Title: Proteome of ex vivo-differentiated mouse monocytic myeloid-derived suppressor cells (rows 1–372 of 1862)

Bone marrow cells from C57BL/6 mice were grown for six days in medium conditioned by B16F0 melanoma cells engineered to secrete GM-CSF, which yields a mix of monocytic and granulocytic myeloid-derived suppressor cells (MDSCs). The monocytic subset was then purified. MDSCs are immature myeloid cells that suppress T-cell responses in cancer.

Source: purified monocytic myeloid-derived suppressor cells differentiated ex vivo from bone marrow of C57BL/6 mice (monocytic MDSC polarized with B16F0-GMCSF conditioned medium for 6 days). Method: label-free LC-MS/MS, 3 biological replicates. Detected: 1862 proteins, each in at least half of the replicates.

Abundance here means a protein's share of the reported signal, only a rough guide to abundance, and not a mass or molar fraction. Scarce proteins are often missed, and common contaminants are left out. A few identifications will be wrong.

1. S100a9; 15%
2. Gapdh; 3.7%
3. H4c1; 2.6%
4. Actb; 2.4%
5. Myh9; 2.2%
6. Eno1; 2.1%
7. S100a8; 1.8%
8. Aldoa; 1.7%
9. Tkt; 1.5%
10. Chil3; 1.3%
11. Anxa1; 1.2%
12. Lcp1; 1.2%
13. Pfn1; 1.1%
14. Gpi; 1.1%
15. Pgk1; 1%
16. Hspa8; 1%
17. Eef1a1; 0.95%
18. Mpo; 0.9%
19. Ppia; 0.88%
20. Prdx5; 0.85%
21. Vim; 0.81%
22. Coro1a; 0.79%
23. Arhgdib; 0.79%
24. Ngp; 0.78%
25. Cfl1; 0.76%
26. Ldha; 0.72%
27. Tln1; 0.68%
28. Pgd; 0.66%
29. Pgam1; 0.61%
30. H2ac4; 0.58%
31. Eef2; 0.56%
32. Anxa2; 0.54%
33. Cap1; 0.53%
34. Hspa5; 0.53%
35. Hsp90b1; 0.52%
36. Pdia3; 0.52%
37. Lta4h; 0.51%
38. Tagln2; 0.51%
39. Pygl; 0.5%
40. Myl6; 0.5%
41. Aldh2; 0.48%
42. Lgals3; 0.47%
43. Gsn; 0.46%
44. Serpinb1a; 0.42%
45. P4hb; 0.42%
46. Lyz2; 0.41%
47. Msn; 0.4%
48. Calr; 0.4%
49. Flna; 0.38%
50. G6pdx; 0.37%
51. Tpi1; 0.37%
52. Thbs1; 0.36%
53. Hsp90ab1; 0.36%
54. Atp5f1b; 0.35%
55. Itgb2; 0.34%
56. Arg1; 0.31%
57. Ywhaz; 0.3%
58. S100a11; 0.3%
59. Taldo1; 0.3%
60. Hnrnpa2b1; 0.3%
61. Cltc; 0.3%
62. Actr3; 0.28%
63. Mdh2; 0.28%
64. H3c2; 0.27%
65. Tubb5; 0.26%
66. Atp5f1a; 0.25%
67. Itgam; 0.25%
68. Vcp; 0.25%
69. Hist2h2aa1; 0.25%
70. Lcn2; 0.24%
71. Pnp; 0.24%
72. Wdr1; 0.24%
73. Pkm; 0.24%
74. Iqgap1; 0.23%
75. Cotl1; 0.22%
76. Prdx1; 0.22%
77. Hmgb2; 0.21%
78. Hnrnpa3; 0.21%
79. Tpm3; 0.21%
80. Gdi2; 0.2%
81. Mrpl12; 0.2%
82. Prdx6; 0.2%
83. Actr2; 0.2%
84. Psap; 0.19%
85. Uba1; 0.19%
86. Dstn; 0.18%
87. Akr1b1; 0.18%
88. Got2; 0.18%
89. Elane; 0.18%
90. Tmsb4x; 0.18%
91. Hnrnpm; 0.18%
92. Gda; 0.18%
93. Actn4; 0.17%
94. Hspd1; 0.17%
95. Cd177; 0.16%
96. Rac2; 0.16%
97. Gsr; 0.16%
98. Capg; 0.16%
99. Alg5; 0.16%
100. Pdia6; 0.16%
101. Hsp90aa1; 0.16%
102. Hnrnpu; 0.16%
103. Ncf1; 0.16%
104. Rpsa; 0.15%
105. Lmnb1; 0.15%
106. Ptpn6; 0.15%
107. Padi4; 0.15%
108. Ctsd; 0.15%
109. Arpc1b; 0.14%
110. Ckap4; 0.14%
111. Cdc42; 0.14%
112. Pcbp1; 0.14%
113. Dync1h1; 0.13%
114. Vasp; 0.13%
115. Rrbp1; 0.13%
116. Anxa3; 0.13%
117. Hnrnpk; 0.12%
118. Arpc5; 0.12%
119. Atp6v1b2; 0.12%
120. Ehd1; 0.12%
121. Arhgdia; 0.12%
122. Psmd12; 0.12%
123. Ncl; 0.11%
124. Gnai2; 0.11%
125. Hk3; 0.11%
126. Clic1; 0.11%
127. Phgdh; 0.11%
128. Camp; 0.11%
129. Idh1; 0.11%
130. Anxa5; 0.11%
131. Ran; 0.11%
132. Tgm2; 0.11%
133. Esd; 0.11%
134. Gstm1; 0.11%
135. Lasp1; 0.1%
136. Mtpn; 0.1%
137. Capza1; 0.1%
138. Ctsg; 0.1%
139. S100a6; 0.1%
140. Atp6v1a; 0.099%
141. Capzb; 0.098%
142. Cndp2; 0.098%
143. Ppp2r1a; 0.097%
144. Myl12b; 0.096%
145. Cyrib; 0.096%
146. Arpc3; 0.094%
147. Eif4a1; 0.094%
148. Arpc2; 0.094%
149. Npepps; 0.093%
150. Npm1; 0.092%
151. H2ax; 0.092%
152. Ncf4; 0.09%
153. Ywhae; 0.089%
154. Rack1; 0.088%
155. Ostf1; 0.085%
156. Cybb; 0.085%
157. Eif5a; 0.084%
158. Eef1g; 0.084%
159. Hmgb1; 0.083%
160. Rab7a; 0.082%
161. Anxa6; 0.08%
162. Ak2; 0.079%
163. Tuba4a; 0.079%
164. Ncf2; 0.078%
165. Aprt; 0.077%
166. Lsp1; 0.076%
167. Mif; 0.075%
168. Tcp1; 0.075%
169. Glrx; 0.074%
170. Hyou1; 0.074%
171. Hspa9; 0.074%
172. Upp1; 0.074%
173. Cs; 0.074%
174. Ctsb; 0.073%
175. Cct2; 0.072%
176. Hnrnpl; 0.071%
177. Hcls1; 0.071%
178. Arpc4; 0.069%
179. H2az1; 0.069%
180. Ywhab; 0.069%
181. Cct8; 0.069%
182. Gstp1; 0.068%
183. Samhd1; 0.068%
184. Cct3; 0.067%
185. Vcl; 0.067%
186. Vdac2; 0.066%
187. Cct5; 0.066%
188. Fth1; 0.065%
189. Rpn1; 0.064%
190. Ywhah; 0.064%
191. H1-5; 0.064%
192. Plec; 0.063%
193. Cct4; 0.063%
194. Anxa11; 0.062%
195. Ywhag; 0.062%
196. Shmt2; 0.062%
197. Pabpc1; 0.062%
198. Rps7; 0.062%
199. Esyt1; 0.061%
200. Pcna; 0.06%
201. Pdcd6ip; 0.06%
202. Sh3bgrl3; 0.06%
203. Srsf3; 0.06%
204. Actn1; 0.059%
205. Mrpl2; 0.059%
206. Adpgk; 0.058%
207. Canx; 0.058%
208. Rps3a; 0.058%
209. Gmfg; 0.058%
210. Rhoa; 0.057%
211. Ppib; 0.057%
212. Sod1; 0.057%
213. Ptbp1; 0.057%
214. Ubb; 0.057%
215. Tpt1; 0.057%
216. Prtn3; 0.056%
217. Cct6a; 0.056%
218. Fdps; 0.056%
219. Hnrnpab; 0.056%
220. Hspa4; 0.056%
221. Acly; 0.054%
222. Ryr1; 0.054%
223. Ptprc; 0.054%
224. Rps3; 0.053%
225. Hnrnpa1; 0.052%
226. Rplp1; 0.052%
227. Pdia4; 0.051%
228. Glud1; 0.051%
229. Hspe1; 0.051%
230. Serpinb2; 0.051%
231. Rpl11; 0.051%
232. Hnrnpc; 0.05%
233. Asns; 0.05%
234. Timm44; 0.05%
235. Mmp9; 0.05%
236. Hnrnpf; 0.049%
237. Snd1; 0.049%
238. Rnh1; 0.048%
239. Cd68; 0.048%
240. Dbi; 0.048%
241. Niban1; 0.048%
242. Aldh9a1; 0.048%
243. Prdx2; 0.047%
244. Rab5c; 0.047%
245. Pfdn2; 0.046%
246. Ganab; 0.046%
247. Cox4i1; 0.046%
248. Macroh2a1; 0.046%
249. Lgals1; 0.046%
250. Psmb1; 0.045%
251. Cyba; 0.044%
252. Rps4x; 0.044%
253. Rplp2; 0.044%
254. Tubb4b; 0.044%
255. Tbcd; 0.044%
256. Blvrb; 0.044%
257. Elmo1; 0.044%
258. Dars1; 0.044%
259. H1-4; 0.044%
260. Tmed10; 0.044%
261. Sun2; 0.043%
262. Sfpq; 0.043%
263. Idh2; 0.043%
264. Set; 0.043%
265. Rhog; 0.043%
266. Capza2; 0.043%
267. Rpl12; 0.043%
268. Vdac1; 0.043%
269. Mtco2; 0.042%
270. Matr3; 0.042%
271. Cstb; 0.042%
272. Psma3; 0.042%
273. Alox5ap; 0.041%
274. Vat1; 0.041%
275. Rplp0; 0.041%
276. Nap1l1; 0.04%
277. Rab2a; 0.04%
278. Pa2g4; 0.04%
279. Slc25a3; 0.04%
280. Ezr; 0.04%
281. Atp6v1e1; 0.04%
282. Psma1; 0.039%
283. Khsrp; 0.039%
284. Rps14; 0.039%
285. Rpl5; 0.039%
286. Ddx5; 0.039%
287. Cd14; 0.039%
288. Plin3; 0.039%
289. Hk1; 0.039%
290. C3; 0.039%
291. Rps2; 0.039%
292. H3-5; 0.038%
293. Dbnl; 0.038%
294. Scp2; 0.038%
295. Nme1; 0.038%
296. Psmd2; 0.038%
297. Rps16; 0.038%
298. Pgls; 0.037%
299. Slc25a1; 0.037%
300. Calm1; 0.037%
301. Lamtor3; 0.037%
302. Cbx3; 0.037%
303. Rpl23; 0.037%
304. Polr2e; 0.036%
305. Atox1; 0.036%
306. Tmod3; 0.036%
307. Psma2; 0.036%
308. Flnb; 0.036%
309. Syk; 0.035%
310. Rps19; 0.035%
311. Pglyrp1; 0.035%
312. Pak2; 0.035%
313. Ddx3x; 0.035%
314. Fmnl1; 0.035%
315. Psat1; 0.035%
316. Cd44; 0.034%
317. Rps6; 0.034%
318. Cct7; 0.034%
319. Stfa2; 0.034%
320. Gclm; 0.034%
321. Rps15; 0.034%
322. Kpnb1; 0.034%
323. Psmd3; 0.033%
324. Psme2; 0.033%
325. Hexb; 0.033%
326. Cox5a; 0.033%
327. Rpl30; 0.033%
328. Wdr82; 0.033%
329. Serbp1; 0.032%
330. Ptgr1; 0.032%
331. Lrp1; 0.032%
332. Ero1a; 0.032%
333. Psma6; 0.032%
334. Pirb; 0.032%
335. Atp5pb; 0.032%
336. Ranbp1; 0.032%
337. Fermt3; 0.031%
338. Psma5; 0.031%
339. Lmna; 0.031%
340. Rpn2; 0.031%
341. Psmb4; 0.031%
342. Cd47; 0.031%
343. Por; 0.031%
344. Atp5po; 0.031%
345. Ube2l3; 0.031%
346. Stom; 0.03%
347. Sri; 0.03%
348. Fasn; 0.03%
349. Mpeg1; 0.03%
350. Psmb6; 0.03%
351. H1-1; 0.03%
352. Tpm4; 0.03%
353. Ctsz; 0.03%
354. Erp29; 0.03%
355. Sod2; 0.03%
356. Parp1; 0.03%
357. Aco2; 0.029%
358. Eef1b; 0.029%
359. Ptma; 0.029%
360. Rps15a; 0.029%
361. Coro1c; 0.029%
362. Phb1; 0.029%
363. Capns1; 0.029%
364. Ube2n; 0.029%
365. Cat; 0.029%
366. Arf1; 0.028%
367. Atp5pd; 0.028%
368. Pfkp; 0.028%
369. Api5; 0.028%
370. Rbm3; 0.028%
371. Rps20; 0.028%
372. Coro1b; 0.028%

The alarmin S100-A9 dominates the list, with its partner S100-A8 also near the top, alongside myeloperoxidase, leukocyte elastase inhibitor A and leukotriene A-4 hydrolase. Pentose phosphate enzymes such as transketolase, 6-phosphogluconate dehydrogenase and glucose-6-phosphate dehydrogenase rank high. The neutrophil granule protein Ngp suggests either immature myeloid cells or some granulocytic cells in the preparation.